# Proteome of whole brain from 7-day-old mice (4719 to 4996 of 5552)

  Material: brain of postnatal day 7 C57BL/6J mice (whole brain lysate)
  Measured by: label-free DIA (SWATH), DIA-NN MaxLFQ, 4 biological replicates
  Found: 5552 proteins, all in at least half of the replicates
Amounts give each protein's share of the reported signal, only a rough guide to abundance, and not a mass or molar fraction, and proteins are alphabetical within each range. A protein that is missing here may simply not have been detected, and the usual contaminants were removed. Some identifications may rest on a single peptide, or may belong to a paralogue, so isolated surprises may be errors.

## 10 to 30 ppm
Aars2; Adcy2; Arel1; Armcx1; Bltp1; Cand2; Cbln1; Ccdc127; Chml; Ciao2b; Creg1; Cwf19l1; Dcaf8; Disp2; Dock1; Dock6; Dpagt1; Dpp7; Ebpl; Efl1; Elp5; Fam117b; Fbxl20; Fbxo42; Fhip1b; Frg1; Ggt5; Gnl3.
Gtf3c1; Hcn3; Heatr5b; Ifngr1; Inpp5k; Ipo13; Jam3; Kcna2; Kyat1; Lrrc49; Luc7l; Lyn; Magee1; Map4k3; Map7d2; Mapk8ip1; Mcm7; Megf8; Morf4l1; Mprip; Mrpl54; Mtmr1; Neto1; Nhlrc3; Nsa2; Nup43; Osbpl9; P10404 (MLV-related proviral Env polyprotein).
Paqr4; Pdcl; Poglut1; Polr2h; Ptprk; Qpctl; Rai1; Rgs10; Rit2; Rpa2; Rrp9; Rtn4ip1; Satb2; Scap; Scrg1; Sdk1; Sec16a; Sema4b; Sh3gl3; Slc11a2; Slc13a3; Slc38a5; Slitrk3; Slitrk5; Sorcs1; Srebf2; Stxbp3; Timmdc1.
Tmed1; Tmem186; Tmppe; Tor1aip2; Tpgs1; Trrap; Ugt1a7; Utp6; Vps35l; Xxylt1; Zdhhc3; Zfyve27; Znf800.

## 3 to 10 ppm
Aamp; Abhd4; Abhd5; Abl2; Adam17; Ahsa2; Akap9; Akt1s1; Apob; Atg2b; Atp13a3; Atraid; Aup1; Bcl11b.
Bicd2; Bok; Brinp3; Casp7; Chtop; Ciao1; Cnnm4; Commd9; Coq6; Ctsc; Ctsh; Cul7; D17h6s53e; Dcun1d3.
Ddx18; Ddx51; Decr2; Dhx35; Dimt1; Dnajb5; Dnajc2; Dnttip2; Edc3; Ehmt1/Ehmt2; Eif1b; Ercc2; Fam171a1; Fam8a1.
Fbxl15; Fbxo6; Fcho1; Fez1; Fga; Fgd5; Fndc3b; Fv4; Fxyd1; Galnt17; Gatad2b; Gmppa; Gng8; Gnpda2.
Golga2; Gosr2; Gpx8; Gtf2f2; Gvin1; H2-L; H6pd; Hdhd5; Hemk2; Hikeshi; Hypk; Igf2bp1; Igf2bp3; Igfbp2.
Igsf9b; Il1rap; Il6st; Ilkap; Ints11; Itpka; Kat7; Lipt2; Lpp; Lrch1; Lrrc20; Lrrc8d; Ltbp4; Mad1l1.
Mcur1; Med24; Mfap2; Mib2; Mmp17; Mmrn2; Mospd2; Mrps14; Mrps18a; Msh2; Mtg1; Mto1; Ndc1; Nfia.
Ngly1; Nkiras2; Nol6; Npl; Ntng1; Olfr1281; Oplah; Osbpl10; Osbpl6; Otud4; Pcdhgc4; Pde4b; Pds5a; Pigo.
Pin4; Plxdc2; Poglut3; Pom121; Pomt1; Pomt2; Ppat; Ppic; Ppp1r3f; Prdm2; Prmt7; Prom1; Ptgis; Ptpre.
Q9D9H8 (Mitochondrial protein C2orf69 homolog); Ralbp1; Rbm26; Rimbp2; Rnaset2a/Rnaset2b; Rnf2; Rrp7a; Sdf4; Serinc3; Serinc5; Sirt5; Skic2; Slc6a13; Slc7a3.
Slco3a1; Slk; Sncaip; Snx14; Snx7; Snx9; Sorl1; Srd5a3; Ssu72; Sun1; Susd2; Tdrd3; Tfip11; Tgfbrap1.
Timm17a; Tmbim6; Top3b; Tp53rkb; Trappc13; Trps1; Tspan18; Tub; Uap1l1; Ube2h; Ugcg; Urgcp; Usp8; Vangl1.
Vps13c; Wasf2; Wdr75; Wdr81; Xkr7; Yipf3; Zbtb20; Zc3h15; Zfyve1; Zmym3; Znf638; Zw10; Zzef1.